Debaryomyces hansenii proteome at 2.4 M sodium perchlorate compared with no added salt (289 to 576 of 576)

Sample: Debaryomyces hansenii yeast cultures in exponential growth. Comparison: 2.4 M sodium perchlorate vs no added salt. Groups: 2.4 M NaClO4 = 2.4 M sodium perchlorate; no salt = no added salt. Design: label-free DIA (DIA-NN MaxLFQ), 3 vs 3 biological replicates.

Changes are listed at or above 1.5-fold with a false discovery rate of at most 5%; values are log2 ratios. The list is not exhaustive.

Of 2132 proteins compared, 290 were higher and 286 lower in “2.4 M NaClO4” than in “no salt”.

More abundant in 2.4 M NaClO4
- DEHA2C01474g – DEHA2C01474p — +0.9, 3/3 agree
- DEHA2E14850g – DEHA2E14850p — +0.9, 3/3 agree
- DEHA2C07480g – DEHA2C07480p — +0.9, 3/3 agree
- DEHA2F09878g – DEHA2F09878p — +0.9, 3/3 agree
- DEHA2E23650g – DEHA2E23650p — +0.9, 3/3 agree
- DEHA2A11220g – DEHA2A11220p — +0.9, 3/3 agree
- DEHA2D16984g – DEHA2D16984p — +0.9, 3/3 agree
- MET3 – Sulfate adenylyltransferase — +0.9, 3/3 agree
- DEHA2C13398g – DEHA2C13398p — +0.9, 3/3 agree
- DEHA2D11858g – Peroxin-7 — +0.9, 3/3 agree
- DEHA2B03036g – DEHA2B03036p — +0.9, 3/3 agree
- SIL1 – Nucleotide exchange factor SIL1 — +0.9, 3/3 agree
- DEHA2C01078g – Acyl-coenzyme A oxidase — +0.9, 3/3 agree
- DEHA2C14938g – DEHA2C14938p — +0.9, 3/3 agree
- DEHA2F24860g – DEHA2F24860p — +0.9, 3/3 agree
- DEHA2C13882g – DEHA2C13882p — +0.9, 3/3 agree
- DEHA2F25014g – DEHA2F25014p — +0.9, 3/3 agree
- DEHA2E05060g – DEHA2E05060p — +0.8, 3/3 agree
- DEHA2D03520g – Ornithine transcarbamylase — +0.8, 2/2 agree
- DEHA2E02860g – Geranylgeranyl transferase type-2 subunit beta — +0.8, 3/3 agree
- DEHA2C08184g – DEHA2C08184p — +0.8, 2/2 agree
- DEHA2G07832g – DEHA2G07832p — +0.8, 3/3 agree
- DEHA2B05060g – DEHA2B05060p — +0.8, 3/3 agree
- DEHA2F03608g – DEHA2F03608p — +0.8, 3/3 agree
- DEHA2D09152g – DEHA2D09152p — +0.8, 3/3 agree
- DEHA2E01518g – DEHA2E01518p — +0.8, 3/3 agree
- DEHA2G20966g – DEHA2G20966p — +0.8, 3/3 agree
- DEHA2G05456g – DEHA2G05456p — +0.8, 3/3 agree
- CBK1 – Serine/threonine-protein kinase CBK1 — +0.8, 3/3 agree
- DEHA2G18062g – DEHA2G18062p — +0.8, 3/3 agree
- DEHA2C10164g – DEHA2C10164p — +0.8, 3/3 agree
- DEHA2E04906g – Clathrin heavy chain — +0.8, 3/3 agree
- DEHA2F25740g – DEHA2F25740p — +0.8, 3/3 agree
- DEHA2G01232g – DEHA2G01232p — +0.8, 3/3 agree
- DEHA2D18524g – DEHA2D18524p — +0.8, 3/3 agree
- DEHA2F13684g – FXNA-related family protease 1 — +0.8, 3/3 agree
- DEHA2D11748g – DEHA2D11748p — +0.8, 3/3 agree
- DEHA2E08910g – DEHA2E08910p — +0.8, 3/3 agree
- DEHA2A12122g – GTP-binding protein — +0.8, 3/3 agree
- DEHA2F13068g – D-xylose reductase [NAD(P)H] — +0.8, 3/3 agree
- DEHA2F02508g – DEHA2F02508p — +0.8, 3/3 agree
- DEHA2A12870g – GTP cyclohydrolase II — +0.8, 3/3 agree
- DEHA2B15488g – Dolichyl-diphosphooligosaccharide--protein glycosyltransferase subunit WBP1 — +0.8, 3/3 agree
- DEHA2B01738g – DEHA2B01738p — +0.8, 3/3 agree
- DEHA2A01914g – DEHA2A01914p — +0.8, 3/3 agree
- ATG18 – Autophagy-related protein 18 — +0.8, 3/3 agree
- DEHA2A09768g – DEHA2A09768p — +0.8, 3/3 agree
- DEHA2E19646g – Fimbrin — +0.8, 3/3 agree
- DEHA2G04906g – non-specific serine/threonine protein kinase — +0.8, 3/3 agree
- ARG8 – Acetylornithine aminotransferase, mitochondrial — +0.8, 3/3 agree
- DEHA2C08536g – mitogen-activated protein kinase kinase — +0.8, 3/3 agree
- DEHA2A00814g – DEHA2A00814p — +0.8, 3/3 agree
- DEHA2G05852g – Proteasome endopeptidase complex — +0.8, 3/3 agree
- DEHA2G19668g – Phospholipid scramblase — +0.8, 3/3 agree
- DEHA2G02970g – DEHA2G02970p — +0.8, 3/3 agree
- DEHA2F02882g – DEHA2F02882p — +0.8, 3/3 agree
- DEHA2G17358g – DEHA2G17358p — +0.8, 3/3 agree
- DEHA2E18480g – E3 ubiquitin-protein ligase listerin — +0.8, 3/3 agree
- DEHA2F09020g – Malate dehydrogenase — +0.8, 3/3 agree
- DEHA2D12430g – Vacuolar protein sorting-associated protein — +0.7, 3/3 agree
- DEHA2G03740g – Aldehyde dehydrogenase 5, mitochondrial — +0.7, 3/3 agree
- DEHA2E13508g – DEHA2E13508p — +0.7, 3/3 agree
- DEHA2C04708g – Aminomethyltransferase — +0.7, 3/3 agree
- DEHA2A09152g – Oleate-induced peroxisomal protein POX18 — +0.7, 3/3 agree
- DEHA2C10648g – DEHA2C10648p — +0.7, 3/3 agree
- DEHA2G05544g – HECT-type E3 ubiquitin transferase — +0.7, 3/3 agree
- DEHA2D13926g – Riboflavin synthase — +0.7, 3/3 agree
- SVF1 – Ceramide-binding protein SVF1 — +0.7, 3/3 agree
- DEHA2C01100g – DEHA2C01100p — +0.7, 3/3 agree
- DEHA2A04994g – DEHA2A04994p — +0.7, 3/3 agree
- DEHA2F20394g – Citrate synthase — +0.7, 3/3 agree
- DEHA2D15972g – DEHA2D15972p — +0.7, 3/3 agree
- DEHA2B15334g – DEHA2B15334p — +0.7, 3/3 agree
- DEHA2G15136g – Dolichol-phosphate mannosyltransferase subunit 1 — +0.7, 3/3 agree
- DEHA2E21956g – Trehalose-6-phosphate synthase — +0.7, 3/3 agree
- DEHA2F17798g – 2-oxoglutarate dehydrogenase, mitochondrial — +0.7, 3/3 agree
- DEHA2B13002g – Repressor of RNA polymerase III transcription MAF1 — +0.7, 3/3 agree
- DEHA2E13860g – DEHA2E13860p — +0.7, 3/3 agree
- DEHA2C17490g – ATP pyrophosphate-lyase — +0.7, 3/3 agree
- DEHA2A09526g – DEHA2A09526p — +0.7, 2/2 agree
- DEHA2F03322g – GTPase-activating protein GYP5 — +0.7, 3/3 agree
- DEHA2D02970g – Mitochondrial thiamine pyrophosphate carrier 1 — +0.7, 3/3 agree
- DEHA2A08976g – DEHA2A08976p — +0.7, 3/3 agree
- DEHA2D02662g – DEHA2D02662p — +0.7, 3/3 agree
- DEHA2F23342g – Ferrochelatase — +0.7, 3/3 agree
- DEHA2F23892g – DEHA2F23892p — +0.7, 3/3 agree
- DEHA2B09570g – DEHA2B09570p — +0.7, 3/3 agree
- PRP5 – Pre-mRNA-processing ATP-dependent RNA helicase PRP5 — +0.7, 3/3 agree
- DEHA2F10714g – DEHA2F10714p — +0.7, 3/3 agree
- DEHA2A03520g – DEHA2A03520p — +0.7, 3/3 agree
- DEHA2C05764g – Terpene cyclase/mutase family member — +0.7, 3/3 agree
- DEHA2B07546g – DEHA2B07546p — +0.7, 3/3 agree
- DEHA2F06006g – Ornithine aminotransferase — +0.7, 3/3 agree
- DEHA2B03696g – DEHA2B03696p — +0.7, 3/3 agree
- DEHA2B12100g – DEHA2B12100p — +0.7, 3/3 agree
- ETR2 – Enoyl-[acyl-carrier-protein] reductase 2, mitochondrial — +0.7, 3/3 agree
- DEHA2B04554g – Dolichyl-diphosphooligosaccharide--protein glycotransferase — +0.7, 3/3 agree
- DEHA2B00968g – DEHA2B00968p — +0.7, 3/3 agree
- DEHA2F25718g – DEHA2F25718p — +0.7, 3/3 agree
- SPC3 – Signal peptidase complex subunit 3 — +0.7, 3/3 agree
- DEHA2B10010g – DEHA2B10010p — +0.7, 3/3 agree
- DEHA2B15686g – CDP-diacylglycerol--serine O-phosphatidyltransferase — +0.7, 3/3 agree
- DEHA2C03740g – DEHA2C03740p — +0.7, 3/3 agree
- DEHA2B11286g – AP-1 complex subunit gamma — +0.7, 3/3 agree
- DEHA2G09372g – DEHA2G09372p — +0.7, 3/3 agree
- DEHA2D13464g – Peptidyl-prolyl cis-trans isomerase — +0.7, 3/3 agree
- DEHA2B02178g – Glyoxalase II — +0.7, 3/3 agree
- DEHA2F09438g – Ras-like protein 1 — +0.7, 3/3 agree
- DEHA2E01452g – DEHA2E01452p — +0.7, 3/3 agree
- RRF1 – Ribosome-recycling factor, mitochondrial — +0.7, 3/3 agree
- DEHA2A12034g – DEHA2A12034p — +0.7, 3/3 agree
- DEHA2A02310g – DEHA2A02310p — +0.7, 3/3 agree
- DEHA2C16588g – DEHA2C16588p — +0.7, 3/3 agree
- DEHA2C16324g – 4-aminobutyrate aminotransferase — +0.6, 3/3 agree
- DEHA2F03696g – DEHA2F03696p — +0.6, 3/3 agree
- SEC11 – Signal peptidase complex catalytic subunit SEC11 — +0.6, 3/3 agree
- SSU72 – RNA polymerase II subunit A C-terminal domain phosphatase SSU72 — +0.6, 3/3 agree
- DEHA2E05610g – DEHA2E05610p — +0.6, 3/3 agree
- DEHA2B09658g – DEHA2B09658p — +0.6, 3/3 agree
- DEHA2C15312g – Vacuolar protein sorting-associated protein 35 — +0.6, 3/3 agree
- SEC13 – Protein transport protein SEC13 — +0.6, 3/3 agree
- DEHA2C11968g – Dolichyl-diphosphooligosaccharide--protein glycosyltransferase subunit 1 — +0.6, 3/3 agree
- DEHA2B10186g – DEHA2B10186p — +0.6, 3/3 agree
- DEHA2E12716g – DEHA2E12716p — +0.6, 3/3 agree
- DEHA2G09592g – non-specific serine/threonine protein kinase — +0.6, 3/3 agree
- GYP7 – GTPase-activating protein GYP7 — +0.6, 3/3 agree
- DEHA2E14784g – DEHA2E14784p — +0.6, 3/3 agree
- DEHA2F03036g – DEHA2F03036p — +0.6, 3/3 agree
- DEHA2B11550g – GTP-binding protein RHO1 — +0.6, 3/3 agree
- DEHA2F17534g – DEHA2F17534p — +0.6, 3/3 agree
- ADI1 – 1,2-dihydroxy-3-keto-5-methylthiopentene dioxygenase — +0.6, 3/3 agree
- DEHA2E11330g – DEHA2E11330p — +0.6, 3/3 agree
- DEHA2F21098g – Adenylyl cyclase-associated protein — +0.6, 3/3 agree
- DEHA2A07194g – Uricase — +0.6, 3/3 agree
- DEHA2A12848g – DEHA2A12848p — +0.6, 3/3 agree
- DEHA2A05192g – DEHA2A05192p — +0.6, 3/3 agree
- CYM1 – Presequence protease, mitochondrial — +0.6, 3/3 agree
- DEHA2F18150g – DEHA2F18150p — +0.6, 3/3 agree
- DEHA2F00880g – DEHA2F00880p — +0.6, 3/3 agree
- DEHA2F02926g – DEHA2F02926p — +0.6, 3/3 agree
- DEHA2F07568g – Ras-related protein SEC4 — +0.6, 3/3 agree
- DEHA2F13112g – Actin-related protein 2/3 complex subunit 5 — +0.6, 3/3 agree
- DEHA2D10296g – non-specific serine/threonine protein kinase — +0.6, 3/3 agree
- DEHA2F14674g – Protein transport protein SEC22 — +0.6, 3/3 agree
- DEHA2D04290g – DEHA2D04290p — +0.6, 3/3 agree

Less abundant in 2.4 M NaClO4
- DEHA2B13200g – DEHA2B13200p — -0.8, 3/3 agree
- DEHA2B05588g – DNA-directed RNA polymerase subunit — -0.8, 3/3 agree
- DBP2 – ATP-dependent RNA helicase DBP2 — -0.8, 3/3 agree
- DBP7 – ATP-dependent RNA helicase DBP7 — -0.8, 3/3 agree
- DEHA2E11682g – DEHA2E11682p — -0.8, 3/3 agree
- DEHA2B02706g – DEHA2B02706p — -0.8, 3/3 agree
- DEHA2E19778g – Mitochondrial thiamine pyrophosphate carrier 1 — -0.8, 3/3 agree
- DEHA2A09372g – RNA helicase — -0.8, 3/3 agree
- DEHA2B02728g – U3 small nucleolar ribonucleoprotein protein IMP3 — -0.8, 3/3 agree
- MAK5 – ATP-dependent RNA helicase MAK5 — -0.8, 3/3 agree
- DEHA2E05808g – DEHA2E05808p — -0.8, 3/3 agree
- DEHA2G03410g – rRNA biogenesis protein RRP5 — -0.8, 3/3 agree
- DEHA2E14806g – DEHA2E14806p — -0.8, 3/3 agree
- DEHA2E23078g – DEHA2E23078p — -0.8, 3/3 agree
- DEHA2D13222g – Homocitrate synthase — -0.8, 3/3 agree
- DEHA2D06182g – C-22 sterol desaturase ERG5 — -0.8, 3/3 agree
- DEHA2F15422g – DEHA2F15422p — -0.8, 3/3 agree
- DEHA2C05016g – DEHA2C05016p — -0.8, 3/3 agree
- DEHA2G13860g – DEHA2G13860p — -0.8, 3/3 agree
- DEHA2A09306g – 40S ribosomal protein S7 — -0.8, 3/3 agree
- DEHA2E20614g – Putative transcription factor kapC — -0.8, 3/3 agree
- DEHA2C03828g – Alternative oxidase — -0.8, 3/3 agree
- DEHA2F13244g – DEHA2F13244p — -0.8, 3/3 agree
- SPB4 – ATP-dependent rRNA helicase SPB4 — -0.7, 3/3 agree
- DEHA2A09658g – DEHA2A09658p — -0.7, 3/3 agree
- RPL17 – Large ribosomal subunit protein uL22 — -0.7, 3/3 agree
- DEHA2F14784g – Cell division control protein 31 — -0.7, 3/3 agree
- TIF6 – Eukaryotic translation initiation factor 6 — -0.7, 3/3 agree
- DEHA2B06182g – DEHA2B06182p — -0.7, 3/3 agree
- DEHA2D10472g – DEHA2D10472p — -0.7, 3/3 agree
- DEHA2B15180g – 60S ribosomal protein L8 — -0.7, 3/3 agree
- RRP3 – ATP-dependent rRNA helicase RRP3 — -0.7, 3/3 agree
- DEHA2F23430g – DEHA2F23430p — -0.7, 3/3 agree
- DEHA2C08734g – Elongator complex protein 1 — -0.7, 3/3 agree
- DEHA2D09416g – 60S ribosomal protein L6 — -0.7, 3/3 agree
- DEHA2G11748g – H/ACA ribonucleoprotein complex subunit CBF5 — -0.7, 3/3 agree
- DEHA2F16566g – DEHA2F16566p — -0.7, 3/3 agree
- DBP9 – ATP-dependent RNA helicase DBP9 — -0.7, 3/3 agree
- DEHA2B14916g – Small ribosomal subunit protein uS5m — -0.7, 3/3 agree
- DEHA2E04598g – DEHA2E04598p — -0.7, 3/3 agree
- DEHA2C04884g – DEHA2C04884p — -0.7, 3/3 agree
- DEHA2D06622g – DEHA2D06622p — -0.7, 3/3 agree
- DEHA2F11880g – Mitochondrial thiamine pyrophosphate carrier 1 — -0.7, 3/3 agree
- DEHA2G24530g – DEHA2G24530p — -0.7, 3/3 agree
- DEHA2B03014g – Aspartate transaminase — -0.7, 3/3 agree
- DEHA2B03344g – DEHA2B03344p — -0.7, 2/2 agree
- DEHA2F26444g – Gamma-ECS — -0.7, 3/3 agree
- DEHA2G20306g – GTP cyclohydrolase 1 — -0.7, 3/3 agree
- DEHA2G06314g – Nucleolar protein 56 — -0.7, 3/3 agree
- DEHA2B02684g – Large ribosomal subunit protein uL3m — -0.7, 3/3 agree
- DEHA2B09988g – DEHA2B09988p — -0.7, 3/3 agree
- DEHA2G22770g – Small ribosomal subunit protein uS3 — -0.7, 3/3 agree
- DEHA2A02838g – DEHA2A02838p — -0.7, 3/3 agree
- DIM1 – Dimethyladenosine transferase — -0.7, 3/3 agree
- DEHA2G07656g – DEHA2G07656p — -0.7, 3/3 agree
- DEHA2D11264g – DEHA2D11264p — -0.7, 3/3 agree
- DEHA2F06556g – DNA-directed RNA polymerase subunit — -0.7, 3/3 agree
- DEHA2B13508g – DEHA2B13508p — -0.7, 3/3 agree
- PAM16 – Mitochondrial import inner membrane translocase subunit TIM16 — -0.7, 3/3 agree
- DEHA2E09966g – DEHA2E09966p — -0.7, 3/3 agree
- NAT10 – RNA cytidine acetyltransferase — -0.7, 3/3 agree
- FPR3 – FK506-binding protein 3 — -0.7, 3/3 agree
- DEHA2D17116g – DEHA2D17116p — -0.7, 3/3 agree
- DEHA2D17512g – DEHA2D17512p — -0.7, 3/3 agree
- DEHA2F05764g – DEHA2F05764p — -0.7, 3/3 agree
- IMP4 – U3 small nucleolar ribonucleoprotein protein IMP4 — -0.7, 3/3 agree
- DEHA2G09702g – DEHA2G09702p — -0.7, 3/3 agree
- DEHA2G14762g – DEHA2G14762p — -0.7, 3/3 agree
- DEHA2E22484g – DEHA2E22484p — -0.7, 3/3 agree
- TRM61 – tRNA (adenine(58)-N(1))-methyltransferase catalytic subunit TRM61 — -0.7, 3/3 agree
- DEHA2D04026g – DEHA2D04026p — -0.7, 3/3 agree
- DEHA2A07216g – DEHA2A07216p — -0.7, 3/3 agree
- DEHA2B05764g – Biotin carboxylase — -0.7, 3/3 agree
- DEHA2C06622g – DEHA2C06622p — -0.7, 3/3 agree
- DEHA2G07480g – Large ribosomal subunit protein uL23m — -0.7, 3/3 agree
- DEHA2F24288g – DEHA2F24288p — -0.7, 3/3 agree
- DEHA2G18810g – DEHA2G18810p — -0.7, 3/3 agree
- HEM3 – Porphobilinogen deaminase — -0.7, 3/3 agree
- DEHA2C14586g – Cystathionine beta-synthase — -0.7, 3/3 agree
- DEHA2D08536g – 60S ribosomal protein L13 — -0.7, 3/3 agree
- ESF2 – Pre-rRNA-processing protein ESF2 — -0.7, 3/3 agree
- DEHA2F22902g – DNA-directed RNA polymerase subunit beta — -0.7, 3/3 agree
- DEHA2F22308g – DEHA2F22308p — -0.7, 3/3 agree
- PGK1 – Phosphoglycerate kinase — -0.7, 3/3 agree
- DEHA2F03740g – Large ribosomal subunit protein uL11m — -0.7, 3/3 agree
- DEHA2E21054g – Phosphoglycerate mutase — -0.7, 3/3 agree
- DEHA2D02552g – FPP:FPP farnesyltransferase — -0.7, 3/3 agree
- NOP1 – rRNA 2'-O-methyltransferase fibrillarin — -0.7, 3/3 agree
- DEHA2A13992g – DEHA2A13992p — -0.6, 3/3 agree
- DEHA2A11044g – non-chaperonin molecular chaperone ATPase — -0.6, 3/3 agree
- DEHA2A11660g – DEHA2A11660p — -0.6, 3/3 agree
- DEHA2D13156g – Small ribosomal subunit protein bS18m — -0.6, 3/3 agree
- RPS29 – Small ribosomal subunit protein uS14 — -0.6, 3/3 agree
- DEHA2G02662g – 60S ribosomal protein L20 — -0.6, 3/3 agree
- PNO1 – Pre-rRNA-processing protein PNO1 — -0.6, 3/3 agree
- DEHA2C10670g – DNA-directed RNA polymerase subunit — -0.6, 3/3 agree
- DBP4 – ATP-dependent RNA helicase DBP4 — -0.6, 3/3 agree
- MCM7 – DNA replication licensing factor MCM7 — -0.6, 3/3 agree
- DEHA2B04686g – 40S ribosomal protein S26 — -0.6, 3/3 agree
- MEF1 – Elongation factor G, mitochondrial — -0.6, 3/3 agree
- UTP25 – U3 small nucleolar RNA-associated protein 25 — -0.6, 3/3 agree
- DEHA2A11440g – DEHA2A11440p — -0.6, 3/3 agree
- DEHA2F02860g – DEHA2F02860p — -0.6, 3/3 agree
- DEHA2D15092g – 40S ribosomal protein S21 — -0.6, 3/3 agree
- DEHA2F06094g – Homocysteine/cysteine synthase — -0.6, 3/3 agree
- UTP10 – U3 small nucleolar RNA-associated protein 10 — -0.6, 3/3 agree
- DEHA2F23540g – DNA-directed RNA polymerase subunit — -0.6, 3/3 agree
- DEHA2D08778g – DEHA2D08778p — -0.6, 3/3 agree
- DEHA2E10890g – DEHA2E10890p — -0.6, 3/3 agree
- DEHA2G14476g – DEHA2G14476p — -0.6, 3/3 agree
- GPD – Glyceraldehyde-3-phosphate dehydrogenase — -0.6, 3/3 agree
- DEHA2D06820g – 60S ribosomal protein L36 — -0.6, 3/3 agree
- DEHA2E11594g – DEHA2E11594p — -0.6, 3/3 agree
- ERG6 – Sterol 24-C-methyltransferase — -0.6, 3/3 agree
- DEHA2F26378g – Nicotinate-nucleotide pyrophosphorylase [carboxylating] — -0.6, 3/3 agree
- DEHA2B04928g – DEHA2B04928p — -0.6, 3/3 agree
- DEHA2F13948g – Fumarate hydratase — -0.6, 3/3 agree
- DEHA2A11066g – Non-specific serine/threonine protein kinase — -0.6, 3/3 agree
- DEHA2A12782g – 60S ribosomal protein L28 — -0.6, 3/3 agree
- DEHA2A11198g – Small ribosomal subunit protein uS10 — -0.6, 3/3 agree
- DEHA2E13486g – DEHA2E13486p — -0.6, 3/3 agree
- PXR1 – Protein PXR1 — -0.6, 3/3 agree
- DEHA2A08998g – DEHA2A08998p — -0.6, 3/3 agree
- DEHA2B08096g – Ribose-phosphate diphosphokinase — -0.6, 3/3 agree
- DEHA2A12540g – DEHA2A12540p — -0.6, 3/3 agree
- DEHA2E09614g – DEHA2E09614p — -0.6, 3/3 agree
- DEHA2A08624g – DEHA2A08624p — -0.6, 3/3 agree
- DEHA2F24750g – Eukaryotic translation initiation factor 2 subunit alpha — -0.6, 3/3 agree
- RPS1B/RPS1A – Small ribosomal subunit protein eS1B — -0.6, 3/3 agree
- DEHA2C02046g – DEHA2C02046p — -0.6, 3/3 agree
- RPS0 – Small ribosomal subunit protein uS2 — -0.6, 3/3 agree
- MVD1 – Diphosphomevalonate decarboxylase — -0.6, 3/3 agree
- NOP58 – Nucleolar protein 58 — -0.6, 3/3 agree
- DEHA2F06798g – Eukaryotic translation initiation factor 3 subunit H — -0.6, 3/3 agree
- DEHA2C05258g – phosphoglucomutase (alpha-D-glucose-1,6-bisphosphate-dependent) — -0.6, 3/3 agree
- DEHA2C03168g – DEHA2C03168p — -0.6, 3/3 agree
- DEHA2G23496g – 60S ribosomal export protein NMD3 — -0.6, 3/3 agree
- DEHA2C11440g – DEHA2C11440p — -0.6, 3/3 agree
- TIM8 – Mitochondrial import inner membrane translocase subunit TIM8 — -0.6, 3/3 agree
- DEHA2B01210g – DEHA2B01210p — -0.6, 3/3 agree
- DEHA2A10516g – Histone H4 — -0.6, 3/3 agree
- DEHA2F22726g – DEHA2F22726p — -0.6, 3/3 agree
- DEHA2F21384g – DEHA2F21384p — -0.6, 3/3 agree